## Mus musculus Vps37b Vacuolar protein sorting-associated protein 37B

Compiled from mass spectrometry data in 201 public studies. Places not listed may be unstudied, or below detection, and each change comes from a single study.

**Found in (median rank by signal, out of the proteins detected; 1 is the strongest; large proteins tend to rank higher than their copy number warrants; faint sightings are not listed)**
* primary neurons — rank 170 of 9200 (1 study)
* mast cells — rank 1200 of 6600 (1 study)
* Hepa 1-6 cells — rank 1800 of 7800 (1 study)
* cortical GFP-negative cells — rank 1500 of 4700 (1 study)
* neocortex — rank 1800 of 5100 (1 study)
* mammary tumor cells — rank 1400 of 2700 (1 study)
* IMG microglial cells — rank 2400 of 8100 (1 study)
* embryonic cerebral cortex — rank 2300 of 6200 (2 studies, 1700 to 2800)
* glomerulus — rank 2400 of 6300 (1 study)
* ML-1 cells — rank 2600 of 7000 (1 study)
* T-cell blasts — rank 2000 of 4100 (1 study)
* spleen — rank 2900 of 7100 (6 studies, 2300 to 5400)
* brain endothelial cells — rank 2600 of 5500 (1 study)
* microglia — rank 2700 of 6000 (7 studies, 1900 to 4200)
* cortical cultures (Mus musculus with Human alphaherpesvirus 1) — rank 2200 of 4100 (1 study)
* CD8+ T cells — rank 2900 of 6600 (9 studies, middle half 2500 to 3000)
* cortical neurons — rank 2800 of 6000 (5 studies, 2100 to 3000)
* embryo head — rank 3100 of 7400 (1 study)
* activated splenocytes — rank 2600 of 5000 (1 study)
* primary myoblasts — rank 2800 of 6000 (1 study)
* splenic red pulp macrophages — rank 2900 of 6400 (1 study)
* spinal cord stem cell cultures — rank 3300 of 7700 (1 study)
* hippocampal neurons — rank 3300 of 8000 (1 study)
* cardiac outflow tract — rank 3000 of 6200 (1 study)
* astrocytes — rank 3100 of 6800 (2 studies, 2900 to 3400)
* cerebellum — rank 3100 of 6700 (2 studies, 2800 to 3500)
* mIMCD3 cells — rank 2800 of 5400 (1 study)
* colon epithelial cells — rank 2700 of 4700 (1 study)
* NCU10K cells — rank 2300 of 3600 (1 study)
* retinal progenitor cells — rank 2700 of 4700 (1 study)
* peritoneal macrophages — rank 3200 of 6800 (1 study)
* C2C12 myotubes — rank 2400 of 3600 (1 study)
* cortical cultures — rank 2600 of 4200 (1 study)
* lung fibroblasts — rank 3400 of 7100 (1 study)
* preMegE bone marrow progenitors — rank 2600 of 4200 (1 study)
* neuroblastoma tumor — rank 3700 of 8200 (2 studies, 3000 to 4400)
* dentate gyrus — rank 2800 of 4700 (1 study)
* immortalized macrophages — rank 2900 of 4900 (1 study)
* KPK cells — rank 2500 of 3700 (1 study)
* cultured microglia — rank 3500 of 7000 (1 study)
* CD4+ T cells — rank 3500 of 6600 (4 studies, 2800 to 4100)
* liver — rank 3400 of 6200 (16 studies, middle half 2900 to 4700)
* small cell lung cancer cells — rank 3300 of 5700 (1 study)
* lung tumor — rank 2900 of 4400 (1 study)
* heart — rank 3200 of 5200 (4 studies, 1900 to 4400)
* retina — rank 3000 of 4500 (3 studies, 2700 to 3000)
* striatum — rank 3800 of 7200 (4 studies, 2900 to 5200)
* preCFU-E bone marrow progenitors — rank 3000 of 4400 (1 study)
* iKras PDAC cells — rank 3200 of 5100 (1 study)
* hippocampus — rank 3500 of 6200 (8 studies, middle half 2900 to 4400)
* prefrontal cortex — rank 3600 of 6300 (2 studies, 3200 to 4000)
* NIH-3T3 cells — rank 3200 of 4900 (5 studies, 1800 to 3400)
* B16 cells — rank 3400 of 5600 (1 study)
* corpus callosum — rank 3100 of 4500 (1 study)
* cerebral cortex — rank 3800 of 6600 (5 studies, 3300 to 4300)
* pancreatic cancer cells — rank 3900 of 7100 (1 study)
* BV-2 cells — rank 4200 of 8100 (1 study)
* lung — rank 3700 of 6300 (5 studies, 680 to 5000)
* T cells — rank 4100 of 7400 (1 study)
* cortical neurons (Mus musculus with West Nile virus) — rank 3300 of 4800 (1 study)
* liver sinusoidal endothelial cells — rank 3900 of 6500 (1 study)
* B cells — rank 4000 of 6800 (2 studies, 3600 to 4400)
* head — rank 3700 of 5800 (1 study)
* MutuDC cells — rank 3500 of 5200 (1 study)
* right ventricle — rank 3500 of 5000 (2 studies, 3400 to 3500)
* bEnd.3 cells — rank 3600 of 5600 (1 study)
* LM3 cells — rank 3700 of 5800 (1 study)
* intestine — rank 4400 of 7800 (2 studies, 4300 to 4500)
* left atrium — rank 3700 of 5500 (1 study)
* activated B cells — rank 4400 of 7800 (2 studies, 4000 to 4800)
* right atrium — rank 3700 of 5500 (1 study)
* cytotoxic T cells — rank 4100 of 6400 (4 studies, 3400 to 4200)
* brain — rank 4300 of 7100 (14 studies, middle half 2800 to 4600)
* blood progenitor cells — rank 4700 of 8300 (1 study)
* kidney — rank 4800 of 8700 (2 studies, 3600 to 6000)
* spermatocytes — rank 4300 of 7000 (1 study)
* pancreas — rank 4500 of 7400 (2 studies, 4200 to 4800)
* AML cells — rank 3900 of 5600 (1 study)
* testis — rank 5100 of 9600 (2 studies)
* embryo — rank 4000 of 5700 (1 study)
* bone marrow-derived macrophages — rank 4200 of 6300 (5 studies, 2200 to 5100)
* embryonic fibroblasts — rank 4400 of 6900 (10 studies, middle half 3000 to 4500)
* embryonic stem cells — rank 4400 of 6600 (4 studies, 3100 to 5500)
* fibroblasts — rank 5000 of 7900 (1 study)
* posterior presomitic mesoderm — rank 4800 of 7400 (1 study)
* anterior presomitic mesoderm — rank 4900 of 7500 (1 study)
* somites — rank 5000 of 7500 (1 study)
* glomeruli — rank 5700 of 9700 (1 study)
* forebrain — rank 5000 of 7600 (1 study)
* pluripotent stem cells — rank 4800 of 7000 (1 study)
* spermatogonia — rank 5100 of 7300 (1 study)
* colon — rank 5700 of 8700 (2 studies, 4600 to 6700)
* thalamus — rank 5700 of 8800 (1 study)

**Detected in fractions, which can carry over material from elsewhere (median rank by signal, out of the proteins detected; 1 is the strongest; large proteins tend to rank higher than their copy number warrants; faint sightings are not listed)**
* B16-F1R2 cells, extracellular vesicles — rank 100 of 1500 (1 study)
* cytotoxic T cells, extracellular vesicles — rank 140 of 1500 (1 study)
* B16-F1 cells, extracellular vesicles — rank 150 of 1500 (1 study)
* T-cell blasts, exosomes — rank 230 of 3100 (1 study)
* dermal microvascular endothelial cells, extracellular vesicles — rank 310 of 3300 (1 study)
* B16-F10 cells, extracellular vesicles — rank 220 of 1400 (2 studies, 120 to 310)
* RAW264.7 cells, exosomes — rank 170 of 790 (1 study)
* T-cell blasts, T-cell immunological synaptosomes — rank 580 of 3300 (1 study)
* TKE2 cells, extracellular vesicles — rank 350 of 1200 (1 study)
* cortical neuron neurites, neurites — rank 1200 of 4500 (1 study)
* brain microvessels, microvascular fragments — rank 1900 of 9100 (1 study)

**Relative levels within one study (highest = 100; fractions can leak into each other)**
* microglia 100, cultured microglia 56, BV-2 cells 32
* fractions of neural stem cells: whole 100, cytosol 65, nucleus 31
* frontal cortex 100, olfactory bulb 86, hippocampus 84, cerebellum 83, down to tectum 48
* fractions of 4T1 cells: small extracellular vesicles 100, large extracellular vesicles 2, motile vesicles 2, blebbisomes 1, down to 2800 g pellet 1

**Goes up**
* TLR9 ligand added vs none, in wild-type B cells stimulated with anti-IgM and anti-CD40 [splenic CD23+ B cells from mice, purified and stimulated in vitro]: 1.4× (n=4)
* TLR9 ligand added vs none, in Rock1 knockout B cells stimulated with anti-IgM and anti-CD40 [splenic CD23+ B cells from mice, purified and stimulated in vitro]: 1.3× (n=4)
* Beng50 vs untreated, wild-type cells [cultured mouse cells with wild-type ZNG1]: 1.7× (n=4)
* Usp30 knockout vs wild type, IL-2 maintained [in vitro activated cytotoxic T lymphocytes from mouse, maintained in IL-2]: 1.6× (n=4)
* 24 h of epiblast-like cell induction vs untreated [mouse embryonic stem cells (E14TG2a) differentiated towards epiblast-like cells]: 2.9× (n=4)
* 48 h of epiblast-like cell induction vs untreated [mouse embryonic stem cells (E14TG2a) differentiated towards epiblast-like cells]: 3.2× (n=4)
* 72 h of epiblast-like cell induction vs untreated [mouse embryonic stem cells (E14TG2a) differentiated towards epiblast-like cells]: 3.9× (n=4)
* 72 h vs 0 h [mouse embryonic stem cell-derived gastruloids]: 1.8× (n=3)
* 96 h vs 0 h [mouse embryonic stem cell-derived gastruloids]: 1.9× (n=3)
* 120 h vs 0 h [mouse embryonic stem cell-derived gastruloids]: 1.7× (n=3)
* medium from Atg7 knockout adipocytes vs medium from wild type adipocytes, both on high-fat diet [medium conditioned for 24 h by gonadal white adipose tissue adipocytes from high-fat-diet-fed mice]: 1.8× (n=4)
* 6-AN/Cys@ZIF-8 (24 h) vs untreated [mouse Hepa1-6 hepatoma cells]: 1.5× (n=4)
* liver-specific Lonp1 knockout vs wild type [liver of mice]: 1.7× (n=3)
* day 21 vs day 7 of osteogenic differentiation [matrix vesicles isolated from extracellular matrix of MC3T3-E1 mouse osteoblast cultures]: 2.5× (n=3)
* valinomycin vs vehicle [mouse NIH-3T3 fibroblasts]: 1.7× (n=3)
* postnatal day 5 vs day 2 [oocytes isolated from mouse ovaries]: 2.9× (n=6)

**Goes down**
* Compound 27 Elovl1 inhibitor (7 days) vs vehicle [membrane fraction of bone marrow cells from INR leukemic mice co-cultured with bone marrow endothelial cells]: 13× (n=3)
* Zbed6 knockout vs wild type [C2C12 mouse myoblast cells]: 1.8×
* FOXK1 overexpression vs empty vector, both activated with CD3/CD28 for 48 h [primary CD4+ T cells from mice transduced with a Foxk1 vector vs primary CD4+ T cells from mice transduced with an empty vector]: 1.7× (n=4)
* CD3/CD28 stimulation for 48 h vs not stimulated, Foxk1 knockout [CD8+ T cells from wild-type mice]: 2.5× (n=4)
* wild-type C. rodentium-attached cells (6 dpi) vs uninfected [EpCAM+ colonic epithelial cells sorted from distal colon of C57BL/6 mice]: 1.8× (n=3)
* CRM12 C. rodentium-attached cells (6 dpi) vs uninfected [EpCAM+ colonic epithelial cells sorted from distal colon of C57BL/6 mice]: 1.5× (n=3)
* Lonp1 siRNA knockdown (48 h) vs non-targeting siRNA [immortalized mouse embryonic fibroblasts]: quantified only in control (n=3)
* Clpp knockout plus Lonp1 knockdown vs control [immortalized mouse embryonic fibroblasts]: quantified only in control (n=3)
* Lonp1 siRNA knockdown vs non-targeting siRNA, both in Clpp knockout cells [immortalized mouse embryonic fibroblasts]: quantified only in CLPP KO (n=3)
* Coxiella burnetii infection vs uninfected [extracellular vesicles from J774 mouse macrophage cultures]: 2.5×
* Foxn1 overexpression vs GFP control, both in hypoxia [cultured mouse keratinocytes co-cultured with dermal fibroblasts]: 1.5×
* Slc6a6 (TauT) knockout vs wild type [Lin-negative leukemia stem cells sorted from spleens of leukemic mice]: 1.9× (n=5)
* hepatocyte Tsc1 knockout vs wild type [livers of adult female mice after 24 h fasting]: 1.4× (n=4)
* hepatocyte Tsc1 knockout with RagA GTP vs wild type [livers of adult female mice after 24 h fasting]: 1.8× (n=4)
* bleomycin (21 days) vs PBS, in wild type [lung of adult C57BL/6J mice]: 2.3× (n=3)
* APP NL-G-F knock-in vs wild type, 12 months old [CD11b-positive microglia isolated from cerebrum of mice]: 1.7× (n=3)
* valinomycin with oleic acid vs valinomycin alone [mouse NIH-3T3 fibroblasts]: 1.8× (n=3)
* zygotene vs leptotene spermatocytes [sorted male germ cells from mouse testis]: 2.3× (n=3)
* IL-1β and IL-23 (psoriatic) vs IL-7 alone (homeostatic) [in vitro-expanded IL-17-producing γδ T cells from mouse lymph nodes]: 1.6× (n=12)

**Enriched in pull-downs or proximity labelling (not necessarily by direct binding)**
* LysoTag lysosome IP vs mock IP, wild-type VPS35 [anti-HA pull-downs from immortalized mouse embryonic fibroblasts]: quantified only in WT lysosome IP (n=6)
* TMEM192-3xHA anti-HA LysoIP vs untagged background, cells without human APOE [anti-HA lysosome immunoprecipitates from mouse Neuro-2a neuroblastoma cells]: 4600× (n=3)
* TMEM192-3xHA anti-HA LysoIP vs untagged background, cells expressing human APOE3 [anti-HA lysosome immunoprecipitates from mouse Neuro-2a neuroblastoma cells]: 650× (n=3)
* TMEM192-3xHA anti-HA LysoIP vs untagged background, cells expressing human APOE4 [anti-HA lysosome immunoprecipitates from mouse Neuro-2a neuroblastoma cells]: 3400× (n=3)

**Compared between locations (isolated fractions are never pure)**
* MoVes vs small EVs [extracellular vesicles from mouse 4T1 breast cancer cells]: 48× lower (n=3)
* kidney vs brain [Mus musculus]: 1.7× lower (n=2)
* nucleus vs whole cell input [mouse neural stem cells]: 2.9× lower (n=4)
* nucleus vs cytosol [mouse neural stem cells]: 2.1× lower (n=4)
* TIS vs parental cell lysate [Mus musculus T-cell blasts]: 13× higher (n=3)
* exosomes vs parental cell lysate [Mus musculus T-cell blasts]: 61× higher (n=3)
* TIS vs parental cell lysate [Mus musculus T-cell blasts]: 20× higher (n=3)
* exosomes vs parental cell lysate [Mus musculus T-cell blasts]: 17× higher (n=3)